## Vitis vinifera VIT_11s0065g00320 (Proteasome subunit beta type)

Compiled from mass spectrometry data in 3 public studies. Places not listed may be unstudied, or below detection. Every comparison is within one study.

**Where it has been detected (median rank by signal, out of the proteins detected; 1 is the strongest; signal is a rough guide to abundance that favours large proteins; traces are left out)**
leaf petiole — rank 140 of 3900 (1 study)
leaf petiole (Vitis vinifera with Grapevine red blotch virus) — rank 150 of 4000 (1 study)
leaf (Vitis vinifera with Grapevine red blotch virus) — rank 390 of 3000 (1 study)
leaf — rank 390 of 2900 (1 study)
berry skin — rank 260 of 1000 (1 study)
berry skin (Vitis vinifera with Vitis berlandieri with Vitis riparia) — rank 260 of 1000 (1 study)
berry mesocarp — rank 340 of 1400 (1 study)
berry skin (Vitis vinifera with Vitis labrusca) — rank 300 of 820 (1 study)
young leaf (Vitis vinifera with Grapevine red blotch virus) — rank 710 of 2400 (1 study)
young leaf — rank 740 of 2400 (1 study)

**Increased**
berry mesocarp of Niagara Rosada grapevine; post-veraison vs pre-veraison: 2.1× (n=3)